Streptococcus pneumoniae strain 4559 proteome: galactose versus glucose in RPMI

Streptococcus pneumoniae was grown in the chemically defined medium RPMI containing 0.5% of either galactose or glucose, to early exponential phase, and whole-cell proteins were quantified by SWATH mass spectrometry. Pneumococci prefer glucose and repress alternative sugar pathways when it is present; galactose, abundant in host glycans, is taken up and catabolised through the Leloir pathway and the tagatose-6-phosphate pathway.

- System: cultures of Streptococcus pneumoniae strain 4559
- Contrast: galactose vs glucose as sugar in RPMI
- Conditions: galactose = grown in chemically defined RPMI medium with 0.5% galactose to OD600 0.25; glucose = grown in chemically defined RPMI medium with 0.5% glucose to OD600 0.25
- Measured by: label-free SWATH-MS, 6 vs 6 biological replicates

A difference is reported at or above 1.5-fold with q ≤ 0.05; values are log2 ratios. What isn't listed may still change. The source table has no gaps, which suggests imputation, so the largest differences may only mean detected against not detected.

Of 1040 proteins compared, 39 were higher and 24 lower in “galactose” than in “glucose”.

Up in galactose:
- WP_000047000.1 – galactokinase  +4.1
- galT – Galactose-1-phosphate uridylyltransferase  +3.8
- WP_000029272.1 – galactose-6-phosphate isomerase subunit LacA  +3.6
- WP_000590563.1 – PTS sugar transporter subunit IIB  +3.6
- WP_000338733.1 – PTS galactitol transporter subunit IIC  +3.5
- WP_000604272.1 – tagatose-6-phosphate kinase  +3.5
- WP_001216910.1 – galactose-6-phosphate isomerase subunit LacB  +3.4
- WP_001229139.1 – tagatose-bisphosphate aldolase  +3.2
- WP_012386762.1 – PTS sugar transporter subunit IIA  +2.7
- WP_000212522.1 – LacI family DNA-binding transcriptional regulator  +2.2
- WP_000568745.1 – DUF4982 domain-containing protein  +1.5
- WP_000649161.1 – alcohol dehydrogenase AdhP  +1.5
- WP_000260642.1 – formate C-acetyltransferase  +1.4
- WP_000915928.1 – NAD(P)H-dependent oxidoreductase  +1.3
- WP_000917600.1 – DeoR/GlpR transcriptional regulator  +1.2
- WP_001284128.1 – phosphopantothenoylcysteine decarboxylase  +1.2
- WP_001156541.1 – UDP-glucose 4-epimerase GalE  +1.1
- WP_000903548.1 – SIS domain-containing protein  +1.1
- WP_000156967.1 – PTS system mannose/fructose/N-acetylgalactosamine-transporter subunit IIB  +1.0
- WP_000699488.1 – phosphopantothenate--cysteine ligase  +1.0
- WP_000169270.1 – 6-phospho-beta-galactosidase  +0.9
- WP_000021975.1 – PTS mannose transporter subunit IIAB  +0.9
- WP_000136861.1 – PTS mannose/fructose/sorbose transporter family subunit IID  +0.9
- WP_000078473.1 – N-acetylmannosamine-6-phosphate 2-epimerase  +0.9
- WP_000191784.1 – V-type ATP synthase subunit A  +0.8
- WP_000248712.1 – Gfo/Idh/MocA family oxidoreductase  +0.8
- WP_000167755.1 – acetate kinase  +0.8
- WP_001032485.1 – YSIRK-type signal peptide-containing protein  +0.8
- WP_000949239.1 – hypothetical protein  +0.8
- WP_000268654.1 – CBS domain-containing protein  +0.8
- WP_000654135.1 – N-acetylneuraminate lyase  +0.8
- WP_000673689.1 – NAD(P)H-dependent oxidoreductase  +0.8
- WP_000537365.1 – sodium/solute symporter  +0.8
- WP_000649422.1 – galactose mutarotase  +0.8
- atpB – V-type ATP synthase beta chain  +0.7
- WP_000649468.1 – zinc-dependent alcohol dehydrogenase family protein  +0.7
- WP_000990607.1 – catabolite control protein A  +0.6
- WP_000278879.1 – response regulator transcription factor  +0.6
- spxB – Pyruvate oxidase  +0.6

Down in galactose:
- WP_000565531.1 – ABC transporter ATP-binding protein  -2.5
- WP_000199383.1 – NADP-dependent glyceraldehyde-3-phosphate dehydrogenase  -2.5
- WP_000249550.1 – type II/IV secretion system protein  -2.3
- WP_000282467.1 – single-stranded DNA-binding protein  -2.3
- WP_012386898.1 – bacteriocin-associated integral membrane family protein  -2.1
- WP_000362880.1 – sensor histidine kinase  -1.9
- WP_000866065.1 – response regulator transcription factor  -1.9
- WP_001180421.1 – FtsX-like permease family protein  -1.4
- WP_000728637.1 – efflux RND transporter periplasmic adaptor subunit  -1.3
- WP_012386583.1 – phosphoribosylaminoimidazolesuccinocarboxamide synthase  -1.2
- WP_000361173.1 – phosphoribosylformylglycinamidine synthase  -1.2
- xpt – Xanthine phosphoribosyltransferase  -1.1
- WP_000167081.1 – bifunctional phosphoribosylaminoimidazolecarboxamide formyltransferase/IMP cyclohydrolase  -1.1
- WP_000587444.1 – bifunctional riboflavin kinase/FAD synthetase  -1.0
- WP_000220633.1 – amidophosphoribosyltransferase  -1.0
- purM – Phosphoribosylformylglycinamidine cyclo-ligase  -0.9
- WP_000805601.1 – 5-(carboxyamino)imidazole ribonucleotide mutase  -0.9
- WP_001085463.1 – recombinase RecA  -0.9
- WP_000400073.1 – enoyl-CoA hydratase  -0.8
- WP_000772184.1 – phosphoribosylamine--glycine ligase  -0.8
- WP_000219938.1 – DegV family protein  -0.8
- WP_000610745.1 – adenylosuccinate lyase  -0.8
- guaC – GMP reductase  -0.7
- WP_000671113.1 – DEAD/DEAH box helicase  -0.6

Galactose brings up both catabolic routes together: galactokinase and GalT of the Leloir pathway, and LacA/LacB, tagatose-6-phosphate kinase and tagatose-bisphosphate aldolase of the tagatose-6-phosphate pathway, alongside galactose-type PTS transporter subunits. Proteins higher in glucose include de novo purine synthesis enzymes and a set resembling the competence machinery (a two-component system, a type II/IV secretion protein, single-stranded DNA-binding protein and RecA).